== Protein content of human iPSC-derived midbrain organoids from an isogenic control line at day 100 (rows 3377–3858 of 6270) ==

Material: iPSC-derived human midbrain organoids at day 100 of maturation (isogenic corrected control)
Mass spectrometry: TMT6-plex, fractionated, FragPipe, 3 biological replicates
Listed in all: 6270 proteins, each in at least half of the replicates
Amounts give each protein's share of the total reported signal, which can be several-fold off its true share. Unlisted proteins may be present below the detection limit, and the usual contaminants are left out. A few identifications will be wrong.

Gene name,Protein,Abundance (ppm)
PGGT1B,Geranylgeranyl transferase type-1 subunit beta,38
H3-3A,Histone H3.3,38
ETFDH,"Electron transfer flavoprotein-ubiquinone oxidoreductase, mitochondrial",38
DMXL2,DmX-like protein 2,38
ZC3H11A,Zinc finger CCCH domain-containing protein 11A,38
KPNA1,Importin subunit alpha-5,38
WDR5,WD repeat-containing protein 5,38
SLMAP,Sarcolemmal membrane-associated protein,38
PTPRA,Receptor-type tyrosine-protein phosphatase alpha,38
TBCK,TBC domain-containing protein kinase-like protein,38
PPHLN1,Periphilin-1,38
CD276,CD276 antigen,38
LSM7,U6 snRNA-associated Sm-like protein LSm7,38
MAPK14,Mitogen-activated protein kinase 14,38
NFASC,Neurofascin,38
EFL1,Elongation factor-like GTPase 1,38
NCDN,Neurochondrin,38
SMAD3,Mothers against decapentaplegic homolog 3,38
ADAM17,Disintegrin and metalloproteinase domain-containing protein 17,38
SLC25A33,Solute carrier family 25 member 33,38
YIPF5,Protein YIPF5,38
ETHE1,"Persulfide dioxygenase ETHE1, mitochondrial",38
CIAO1,Probable cytosolic iron-sulfur protein assembly protein CIAO1,38
MOB1B,MOB kinase activator 1B,38
TRIM56,E3 ubiquitin-protein ligase TRIM56,38
DCAKD,Dephospho-CoA kinase domain-containing protein,38
INTS1,Integrator complex subunit 1,38
SYNC,Syncoilin,38
VKORC1L1,Vitamin K epoxide reductase complex subunit 1-like protein 1,38
FGFRL1,Fibroblast growth factor receptor-like 1,38
RBBP4,Histone-binding protein RBBP4,38
NISCH,Nischarin,38
DNAJB6,DnaJ homolog subfamily B member 6,38
REXO4,RNA exonuclease 4,38
BTN2A1,Butyrophilin subfamily 2 member A1,38
BNIP1,Vesicle transport protein SEC20,38
RET,Proto-oncogene tyrosine-protein kinase receptor Ret,38
CALM1,Calmodulin-1,38
UBR1,E3 ubiquitin-protein ligase UBR1,38
PRKACB,cAMP-dependent protein kinase catalytic subunit beta,37
HEBP2,Heme-binding protein 2,37
RP2,Protein XRP2,37
MBLAC2,Acyl-coenzyme A thioesterase MBLAC2,37
RB1CC1,RB1-inducible coiled-coil protein 1,37
PNO1,RNA-binding protein PNO1,37
NHERF1,Na(+)/H(+) exchange regulatory cofactor NHE-RF1,37
GJA1,Gap junction alpha-1 protein,37
GAB1,GRB2-associated-binding protein 1,37
DRG2,Developmentally-regulated GTP-binding protein 2,37
PPP6R3,Serine/threonine-protein phosphatase 6 regulatory subunit 3,37
CCNYL1,Cyclin-Y-like protein 1,37
DERA,Deoxyribose-phosphate aldolase,37
TLE1,Transducin-like enhancer protein 1,37
ISCU,Iron-sulfur cluster assembly enzyme ISCU,37
LARP7,La-related protein 7,37
TEAD1,Transcriptional enhancer factor TEF-1,37
SERINC1,Serine incorporator 1,37
C8orf33,UPF0488 protein C8orf33,37
GFM2,"Ribosome-releasing factor 2, mitochondrial",37
NFIA,Nuclear factor 1 A-type,37
PPFIA3,Liprin-alpha-3,37
ELOC,Elongin-C,37
THOC1,THO complex subunit 1,37
PCBD1,Pterin-4-alpha-carbinolamine dehydratase,37
VASN,Vasorin,37
INPP1,Inositol polyphosphate 1-phosphatase,37
NCOR2,Nuclear receptor corepressor 2,37
REPS1,RalBP1-associated Eps domain-containing protein 1,37
NUDT9,"ADP-ribose pyrophosphatase, mitochondrial",37
LRSAM1,E3 ubiquitin-protein ligase LRSAM1,37
VPS50,Syndetin,37
MRPL9,Large ribosomal subunit protein bL9m,37
PTPRZ1,Receptor-type tyrosine-protein phosphatase zeta,37
VCAM1,Vascular cell adhesion protein 1,37
SLC17A5,Sialin,37
PCSK5,Proprotein convertase subtilisin/kexin type 5,37
XIAP,E3 ubiquitin-protein ligase XIAP,37
EDC3,Enhancer of mRNA-decapping protein 3,37
CYFIP1,Cytoplasmic FMR1-interacting protein 1,37
INPP4A,Inositol polyphosphate-4-phosphatase type I A,37
COL23A1,Collagen alpha-1(XXIII) chain,37
GDE1,Glycerophosphodiester phosphodiesterase 1,37
NDUFS5,NADH dehydrogenase [ubiquinone] iron-sulfur protein 5,36
ARNT,Aryl hydrocarbon receptor nuclear translocator,36
TOLLIP,Toll-interacting protein,36
GABPA,GA-binding protein alpha chain,36
HTATIP2,Protein HTATIP2,36
CXCL12,Stromal cell-derived factor 1,36
AVEN,Cell death regulator Aven,36
KDM1B,Lysine-specific histone demethylase 2,36
C1S,Complement C1s subcomponent,36
USP10,Ubiquitin carboxyl-terminal hydrolase 10,36
HSD17B8,(3R)-3-hydroxyacyl-CoA dehydrogenase,36
BRAF,Serine/threonine-protein kinase B-raf,36
EXOSC4,Exosome complex component RRP41,36
BAG2,BAG family molecular chaperone regulator 2,36
CEP41,Centrosomal protein of 41 kDa,36
MTX1,Metaxin-1,36
UGT8,2-hydroxyacylsphingosine 1-beta-galactosyltransferase,36
TAB1,TGF-beta-activated kinase 1 and MAP3K7-binding protein 1,36
MAGED1,Melanoma-associated antigen D1,36
BTBD8,BTB/POZ domain-containing protein 8,36
RXRA,Retinoic acid receptor RXR-alpha,36
TSPAN3,Tetraspanin-3,36
GPM6B,Neuronal membrane glycoprotein M6-b,36
TMED8,Protein TMED8,36
CAMK1D,Calcium/calmodulin-dependent protein kinase type 1D,36
MRPL44,Large ribosomal subunit protein mL44,36
OPHN1,Oligophrenin-1,36
DNAJA3,"DnaJ homolog subfamily A member 3, mitochondrial",36
SRFBP1,Serum response factor-binding protein 1,36
ASPSCR1,Tether containing UBX domain for GLUT4,35
DCUN1D1,DCN1-like protein 1,35
SNX30,Sorting nexin-30,35
DNAJC19,Mitochondrial import inner membrane translocase subunit TIM14,35
USP13,Ubiquitin carboxyl-terminal hydrolase 13,35
TRIM32,E3 ubiquitin-protein ligase TRIM32,35
RMND1,Required for meiotic nuclear division protein 1 homolog,35
MRPL45,Large ribosomal subunit protein mL45,35
POU3F3,"POU domain, class 3, transcription factor 3",35
CISD2,CDGSH iron-sulfur domain-containing protein 2,35
CAV1,Caveolin-1,35
SH3GL3,Endophilin-A3,35
EYA3,Protein phosphatase EYA3,35
KRR1,KRR1 small subunit processome component homolog,35
ZC3H14,Zinc finger CCCH domain-containing protein 14,35
TP53I11,Tumor protein p53-inducible protein 11,35
GPT2,Alanine aminotransferase 2,35
SPECC1L,Cytospin-A,35
CERS5,Ceramide synthase 5,35
NDEL1,Nuclear distribution protein nudE-like 1,35
KIDINS220,Kinase D-interacting substrate of 220 kDa,35
RETREG3,Reticulophagy regulator 3,35
MGAT1,"Alpha-1,3-mannosyl-glycoprotein 2-beta-N-acetylglucosaminyltransferase",35
RPRD1A,Regulation of nuclear pre-mRNA domain-containing protein 1A,35
DMTN,Dematin,35
CEBPZ,CCAAT/enhancer-binding protein zeta,35
CPPED1,Serine/threonine-protein phosphatase CPPED1,35
L3HYPDH,Trans-3-hydroxy-L-proline dehydratase,35
EXT2,Exostosin-2,35
FAM76B,Protein FAM76B,35
THBS4,Thrombospondin-4,35
PNPLA8,Calcium-independent phospholipase A2-gamma,35
C1R,Complement C1r subcomponent,35
TRAPPC9,Trafficking protein particle complex subunit 9,35
PTRH2,"Peptidyl-tRNA hydrolase 2, mitochondrial",35
ALPK3,Alpha-protein kinase 3,35
MIPEP,Mitochondrial intermediate peptidase,35
STAM,Signal transducing adapter molecule 1,35
DCAF8,DDB1- and CUL4-associated factor 8,35
DDB2,DNA damage-binding protein 2,35
L2HGDH,"L-2-hydroxyglutarate dehydrogenase, mitochondrial",35
DNTTIP2,Deoxynucleotidyltransferase terminal-interacting protein 2,35
SH3BGRL2,SH3 domain-binding glutamic acid-rich-like protein 2,35
SCLY,Selenocysteine lyase,35
SIRPA,Tyrosine-protein phosphatase non-receptor type substrate 1,35
SMNDC1,Survival of motor neuron-related-splicing factor 30,35
MDN1,Midasin,35
PPP1R3D,Protein phosphatase 1 regulatory subunit 3D,35
SHOC2,Leucine-rich repeat protein SHOC-2,35
BCL2L13,Bcl-2-like protein 13,35
EMC2,ER membrane protein complex subunit 2,34
POFUT1,GDP-fucose protein O-fucosyltransferase 1,34
AS3MT,Arsenite methyltransferase,34
NTN1,Netrin-1,34
THY1,Thy-1 membrane glycoprotein,34
FBLN5,Fibulin-5,34
DHTKD1,2-oxoadipate dehydrogenase complex component E1,34
PHC2,Polyhomeotic-like protein 2,34
CYTH3,Cytohesin-3,34
CBL,E3 ubiquitin-protein ligase CBL,34
EFR3A,Protein EFR3 homolog A,34
ABHD12,Lysophosphatidylserine lipase ABHD12,34
PHF2,Lysine-specific demethylase PHF2,34
ELP3,Elongator complex protein 3,34
CHD1L,Chromodomain-helicase-DNA-binding protein 1-like,34
TNNI1,"Troponin I, slow skeletal muscle",34
CSNK2A2,Casein kinase II subunit alpha',34
LTBP2,Latent-transforming growth factor beta-binding protein 2,34
NTRK2,BDNF/NT-3 growth factors receptor,34
ZFYVE19,Abscission/NoCut checkpoint regulator,34
SNX7,Sorting nexin-7,34
OSBPL9,Oxysterol-binding protein-related protein 9,34
ACSL6,Long-chain-fatty-acid--CoA ligase 6,34
WDR77,Methylosome protein WDR77,34
UXS1,UDP-glucuronic acid decarboxylase 1,34
PSD3,PH and SEC7 domain-containing protein 3,34
PHF20L1,PHD finger protein 20-like protein 1,34
MEGF6,Multiple epidermal growth factor-like domains protein 6,34
PLPBP,Pyridoxal phosphate homeostasis protein,34
COPS7B,COP9 signalosome complex subunit 7b,34
STK38,Serine/threonine-protein kinase 38,34
PRP4K,Serine/threonine-protein kinase PRP4 homolog,34
BDH1,"D-beta-hydroxybutyrate dehydrogenase, mitochondrial",34
HMG20A,High mobility group protein 20A,34
ARID1B,AT-rich interactive domain-containing protein 1B,34
ARMC10,Armadillo repeat-containing protein 10,34
AGAP1,"Arf-GAP with GTPase, ANK repeat and PH domain-containing protein 1",34
BBS2,BBSome complex member BBS2,34
ATP1B4,Protein ATP1B4,34
SLC8A1,Sodium/calcium exchanger 1,34
RRP1B,Ribosomal RNA processing protein 1 homolog B,34
HEXIM1,Protein HEXIM1,34
BBS1,BBSome complex member BBS1,34
CC2D1A,Coiled-coil and C2 domain-containing protein 1A,34
ANAPC5,Anaphase-promoting complex subunit 5,34
DCHS1,Protocadherin-16,34
TOX4,TOX high mobility group box family member 4,34
TPBG,Trophoblast glycoprotein,34
ZG16B,Pancreatic adenocarcinoma up-regulated factor,34
ENPEP,Glutamyl aminopeptidase,34
CHMP4A,Charged multivesicular body protein 4a,34
SDF2L1,Stromal cell-derived factor 2-like protein 1,34
UBA5,Ubiquitin-like modifier-activating enzyme 5,34
TGOLN2,Trans-Golgi network integral membrane protein 2,34
PRMT6,Protein arginine N-methyltransferase 6,34
PAN2,PAN2-PAN3 deadenylation complex catalytic subunit PAN2,34
BBOX1,Gamma-butyrobetaine dioxygenase,33
MOXD1,DBH-like monooxygenase protein 1,33
CCDC137,Coiled-coil domain-containing protein 137,33
SERPING1,Plasma protease C1 inhibitor,33
PDCD10,Programmed cell death protein 10,33
RRP8,Ribosomal RNA-processing protein 8,33
MRPS34,Small ribosomal subunit protein mS34,33
AKAP17A,A-kinase anchor protein 17A,33
TINAGL1,Tubulointerstitial nephritis antigen-like,33
DOCK6,Dedicator of cytokinesis protein 6,33
GLE1,mRNA export factor GLE1,33
TTC4,Tetratricopeptide repeat protein 4,33
ATP11C,Phospholipid-transporting ATPase IG,33
PDK1,"[Pyruvate dehydrogenase (acetyl-transferring)] kinase isozyme 1, mitochondrial",33
ENPP1,Ectonucleotide pyrophosphatase/phosphodiesterase family member 1,33
UNC119,Protein unc-119 homolog A,33
RENBP,N-acylglucosamine 2-epimerase,33
OCIAD1,OCIA domain-containing protein 1,33
RNF13,E3 ubiquitin-protein ligase RNF13,33
PPP3CC,Serine/threonine-protein phosphatase 2B catalytic subunit gamma isoform,33
INPP5A,Inositol polyphosphate-5-phosphatase A,33
SDK1,Protein sidekick-1,33
ACSS1,"Acetyl-coenzyme A synthetase 2-like, mitochondrial",33
CHLSN,Protein cholesin,33
MMAA,"Methylmalonic aciduria type A protein, mitochondrial",33
RAC3,Ras-related C3 botulinum toxin substrate 3,33
RAB33A,Ras-related protein Rab-33A,33
PGP,Glycerol-3-phosphate phosphatase,33
TTC5,Tetratricopeptide repeat protein 5,33
LIMS2,LIM and senescent cell antigen-like-containing domain protein 2,33
RING1,E3 ubiquitin-protein ligase RING1,33
SORCS1,VPS10 domain-containing receptor SorCS1,33
NACAD,NAC-alpha domain-containing protein 1,33
IFIT3,Interferon-induced protein with tetratricopeptide repeats 3,33
CBS,Cystathionine beta-synthase,33
GDF10,Growth/differentiation factor 10,33
TRAPPC4,Trafficking protein particle complex subunit 4,33
UBE2H,Ubiquitin-conjugating enzyme E2 H,33
FLRT3,Leucine-rich repeat transmembrane protein FLRT3,33
SDC2,Syndecan-2,33
TMEM9B,Transmembrane protein 9B,33
ATP11A,Phospholipid-transporting ATPase IH,33
NHERF2,Na(+)/H(+) exchange regulatory cofactor NHE-RF2,33
B3GLCT,"Beta-1,3-glucosyltransferase",33
AKT3,RAC-gamma serine/threonine-protein kinase,33
PTPN9,Tyrosine-protein phosphatase non-receptor type 9,33
TMEM11,"Transmembrane protein 11, mitochondrial",33
PRKD2,Serine/threonine-protein kinase D2,33
WLS,Protein wntless homolog,33
IFT140,Intraflagellar transport protein 140 homolog,33
SRRM1,Serine/arginine repetitive matrix protein 1,32
SYN2,Synapsin-2,32
PHKG2,"Phosphorylase b kinase gamma catalytic chain, liver/testis isoform",32
RAPGEF2,Rap guanine nucleotide exchange factor 2,32
ALKBH5,RNA demethylase ALKBH5,32
TNNT1,"Troponin T, slow skeletal muscle",32
NRBP2,Nuclear receptor-binding protein 2,32
PLXNB3,Plexin-B3,32
CCDC43,Coiled-coil domain-containing protein 43,32
SLPI,Antileukoproteinase,32
TRAFD1,TRAF-type zinc finger domain-containing protein 1,32
N4BP1,NEDD4-binding protein 1,32
MRPS30,Large ribosomal subunit protein mL65,32
AQP1,Aquaporin-1,32
CLSTN3,Calsyntenin-3,32
MYH6,Myosin-6,32
PURG,Purine-rich element-binding protein gamma,32
PPIL1,Peptidyl-prolyl cis-trans isomerase-like 1,32
CDIPT,CDP-diacylglycerol--inositol 3-phosphatidyltransferase,32
PAF1,RNA polymerase II-associated factor 1 homolog,32
TRMT5,tRNA (guanine(37)-N(1))-methyltransferase,32
MEOX2,Homeobox protein MOX-2,32
FRYL,Protein furry homolog-like,32
TAMM41,"Phosphatidate cytidylyltransferase, mitochondrial",32
ZMYND11,Zinc finger MYND domain-containing protein 11,32
WDR36,WD repeat-containing protein 36,32
RPA2,Replication protein A 32 kDa subunit,32
P4HA3,Prolyl 4-hydroxylase subunit alpha-3,32
THOC6,THO complex subunit 6,32
UBR5,E3 ubiquitin-protein ligase UBR5,32
SEMA3G,Semaphorin-3G,32
URI1,Unconventional prefoldin RPB5 interactor 1,32
FMNL3,Formin-like protein 3,32
TMED1,Transmembrane emp24 domain-containing protein 1,32
DBR1,Lariat debranching enzyme,32
PLTP,Phospholipid transfer protein,32
FAM20B,Glycosaminoglycan xylosylkinase,32
SIRT5,"NAD-dependent protein deacylase sirtuin-5, mitochondrial",32
FAS,Tumor necrosis factor receptor superfamily member 6,32
SOX9,Transcription factor SOX-9,32
PQBP1,Polyglutamine-binding protein 1,32
ATCAY,Caytaxin,32
MACO1,Macoilin,32
NTPCR,Cancer-related nucleoside-triphosphatase,32
CWC27,Spliceosome-associated protein CWC27 homolog,32
PXK,PX domain-containing protein kinase-like protein,32
AHCYL2,Adenosylhomocysteinase 3,32
LSM2,U6 snRNA-associated Sm-like protein LSm2,32
YIPF4,Protein YIPF4,32
ANKRD44,Serine/threonine-protein phosphatase 6 regulatory ankyrin repeat subunit B,32
PNPLA6,Patatin-like phospholipase domain-containing protein 6,31
GPNMB,Transmembrane glycoprotein NMB,31
NFXL1,NF-X1-type zinc finger protein NFXL1,31
BCKDK,Branched-chain alpha-ketoacid dehydrogenase kinase,31
GMPPA,Mannose-1-phosphate guanylyltransferase regulatory subunit alpha,31
NUBPL,Iron-sulfur cluster transfer protein NUBPL,31
DLK1,Protein delta homolog 1,31
FRG1,Protein FRG1,31
PRUNE1,Exopolyphosphatase PRUNE1,31
STX1A,Syntaxin-1A,31
GDF11,Growth/differentiation factor 11,31
TFCP2,Alpha-globin transcription factor CP2,31
OSBPL6,Oxysterol-binding protein-related protein 6,31
NRXN2,Neurexin-2,31
SCRN2,Secernin-2,31
MORF4L2,Mortality factor 4-like protein 2,31
DNAAF5,Dynein axonemal assembly factor 5,31
MAP3K4,Mitogen-activated protein kinase kinase kinase 4,31
ECE1,Endothelin-converting enzyme 1,31
MAP7,Ensconsin,31
TRIM21,E3 ubiquitin-protein ligase TRIM21,31
CCN1,CCN family member 1,31
XRN1,5'-3' exoribonuclease 1,31
TBK1,Serine/threonine-protein kinase TBK1,31
SLC4A1AP,Kanadaptin,31
FCHSD1,F-BAR and double SH3 domains protein 1,31
RABEP2,Rab GTPase-binding effector protein 2,31
NAA50,N-alpha-acetyltransferase 50,31
MLYCD,"Malonyl-CoA decarboxylase, mitochondrial",31
PIGK,GPI-anchor transamidase,31
MYO1D,Unconventional myosin-Id,31
UNK,RING finger protein unkempt homolog,31
ICAM1,Intercellular adhesion molecule 1,31
CPEB4,Cytoplasmic polyadenylation element-binding protein 4,31
RFTN2,Raftlin-2,31
VPS13A,Intermembrane lipid transfer protein VPS13A,31
NAPRT,Nicotinate phosphoribosyltransferase,31
ADPRHL1,Inactive ADP-ribosyltransferase ARH2,31
PRCC,Proline-rich protein PRCC,31
PCMT1,Protein-L-isoaspartate(D-aspartate) O-methyltransferase,31
COL9A2,Collagen alpha-2(IX) chain,31
HIF1AN,Hypoxia-inducible factor 1-alpha inhibitor,31
NADSYN1,Glutamine-dependent NAD(+) synthetase,31
PHKA2,"Phosphorylase b kinase regulatory subunit alpha, liver isoform",31
EHD2,EH domain-containing protein 2,31
CHMP7,Charged multivesicular body protein 7,31
INTS6,Integrator complex subunit 6,31
SYP,Synaptophysin,31
LRRC4B,Leucine-rich repeat-containing protein 4B,31
POP1,Ribonucleases P/MRP protein subunit POP1,31
MCUR1,Mitochondrial calcium uniporter regulator 1,31
PPP1R8,Nuclear inhibitor of protein phosphatase 1,31
PDLIM7,PDZ and LIM domain protein 7,31
LPP,Lipoma-preferred partner,31
RAB31,Ras-related protein Rab-31,31
GET4,Golgi to ER traffic protein 4 homolog,31
VAMP7,Vesicle-associated membrane protein 7,31
HS1BP3,HCLS1-binding protein 3,31
NMRAL1,NmrA-like family domain-containing protein 1,31
STK3,Serine/threonine-protein kinase 3,31
CROT,Peroxisomal carnitine O-octanoyltransferase,31
GFRA2,GDNF family receptor alpha-2,30
PLCL2,Inactive phospholipase C-like protein 2,30
NF2,Merlin,30
MRPL17,Large ribosomal subunit protein bL17m,30
TASOR,Protein TASOR,30
SAT2,Thialysine N-epsilon-acetyltransferase,30
SEMA6C,Semaphorin-6C,30
FKBP2,Peptidyl-prolyl cis-trans isomerase FKBP2,30
SMYD5,Protein-lysine N-trimethyltransferase SMYD5,30
PCDH18,Protocadherin-18,30
ATP5F1D,"ATP synthase F(1) complex subunit delta, mitochondrial",30
PEX14,Peroxisomal membrane protein PEX14,30
GTF2A2,Transcription initiation factor IIA subunit 2,30
OGDHL,"2-oxoglutarate dehydrogenase-like, mitochondrial",30
GALNT7,N-acetylgalactosaminyltransferase 7,30
PLEKHA7,Pleckstrin homology domain-containing family A member 7,30
IPO4,Importin-4,30
CLTA,Clathrin light chain A,30
MOB2,MOB kinase activator 2,30
BCKDHB,"2-oxoisovalerate dehydrogenase subunit beta, mitochondrial",30
NRAP,Nebulin-related-anchoring protein,30
PRPS2,Ribose-phosphate pyrophosphokinase 2,30
NDUFA13,NADH dehydrogenase [ubiquinone] 1 alpha subcomplex subunit 13,30
TRAPPC5,Trafficking protein particle complex subunit 5,30
NRP1,Neuropilin-1,30
HSD17B7,3-keto-steroid reductase/17-beta-hydroxysteroid dehydrogenase 7,30
UQCR10,Cytochrome b-c1 complex subunit 9,30
CYB5B,Cytochrome b5 type B,30
CAND2,Cullin-associated NEDD8-dissociated protein 2,30
TIMM21,Mitochondrial import inner membrane translocase subunit Tim21,30
TCP11L1,T-complex protein 11-like protein 1,30
WDR19,WD repeat-containing protein 19,30
RPS6KA1,Ribosomal protein S6 kinase alpha-1,30
RPLP2,Large ribosomal subunit protein P2,30
NUP37,Nucleoporin Nup37,30
WNT5A,Protein Wnt-5a,30
MLF2,Myeloid leukemia factor 2,30
MPG,DNA-3-methyladenine glycosylase,30
MRPL55,Large ribosomal subunit protein mL55,30
ALG10,"Dol-P-Glc:Glc(2)Man(9)GlcNAc(2)-PP-Dol alpha-1,2-glucosyltransferase",30
GADD45GIP1,Large ribosomal subunit protein mL64,30
AAMP,Angio-associated migratory cell protein,30
VTI1A,Vesicle transport through interaction with t-SNAREs homolog 1A,30
FGD4,"FYVE, RhoGEF and PH domain-containing protein 4",30
WDR81,WD repeat-containing protein 81,30
TEX2,Testis-expressed protein 2,30
EFNB1,Ephrin-B1,30
SNPH,Syntaphilin,30
BAG3,BAG family molecular chaperone regulator 3,30
LHPP,Phospholysine phosphohistidine inorganic pyrophosphate phosphatase,30
LUC7L,Putative RNA-binding protein Luc7-like 1,30
AOX1,Aldehyde oxidase,29
ATP5PD,"ATP synthase peripheral stalk subunit d, mitochondrial",29
GAK,Cyclin-G-associated kinase,29
MAPK7,Mitogen-activated protein kinase 7,29
ARL6IP1,ADP-ribosylation factor-like protein 6-interacting protein 1,29
PPIL4,Peptidyl-prolyl cis-trans isomerase-like 4,29
NDRG2,Protein NDRG2,29
BAG5,BAG family molecular chaperone regulator 5,29
CDH19,Cadherin-19,29
CD2BP2,CD2 antigen cytoplasmic tail-binding protein 2,29
AP5M1,AP-5 complex subunit mu-1,29
RTN4IP1,"NAD(P)H oxidoreductase RTN4IP1, mitochondrial",29
FAM8A1,Protein FAM8A1,29
NOSIP,Nitric oxide synthase-interacting protein,29
C11orf68,UPF0696 protein C11orf68,29
TGFB2,Transforming growth factor beta-2 proprotein,29
LANCL3,LanC-like protein 3,29
ADA,Adenosine deaminase,29
GTF2F1,General transcription factor IIF subunit 1,29
DUT,"Deoxyuridine 5'-triphosphate nucleotidohydrolase, mitochondrial",29
TMEM87A,Transmembrane protein 87A,29
GALE,UDP-glucose 4-epimerase,29
B4GALT1,"Beta-1,4-galactosyltransferase 1",29
PPP6R1,Serine/threonine-protein phosphatase 6 regulatory subunit 1,29
SPEG,Striated muscle preferentially expressed protein kinase,29
MYO18B,Unconventional myosin-XVIIIb,29
GAS2,Growth arrest-specific protein 2,29
VPS51,Vacuolar protein sorting-associated protein 51 homolog,29
RNASEL,2-5A-dependent ribonuclease,29
APBB1,Amyloid beta precursor protein binding family B member 1,29
CYBC1,Cytochrome b-245 chaperone 1,29
MRPL23,Large ribosomal subunit protein uL23m,29
PDE3A,"cGMP-inhibited 3',5'-cyclic phosphodiesterase 3A",29
PECR,Peroxisomal trans-2-enoyl-CoA reductase,29
JAG1,Protein jagged-1,29
ARL8A,ADP-ribosylation factor-like protein 8A,29
UPF3B,Regulator of nonsense transcripts 3B,29
PCTP,Phosphatidylcholine transfer protein,29
UBE2E1,Ubiquitin-conjugating enzyme E2 E1,29
FZD2,Frizzled-2,29
TSR1,Pre-rRNA-processing protein TSR1 homolog,29
ARMC6,Armadillo repeat-containing protein 6,29
PMM1,Phosphomannomutase 1,29
MINK1,Misshapen-like kinase 1,29
NKRF,NF-kappa-B-repressing factor,29
ACOT13,Acyl-coenzyme A thioesterase 13,29
ALG1,Chitobiosyldiphosphodolichol beta-mannosyltransferase,29
GRWD1,Glutamate-rich WD repeat-containing protein 1,29
MSI2,RNA-binding protein Musashi homolog 2,29
FAM91A1,Protein FAM91A1,29
DKK2,Dickkopf-related protein 2,29
ITGB4,Integrin beta-4,29
NT5C,"5'(3')-deoxyribonucleotidase, cytosolic type",29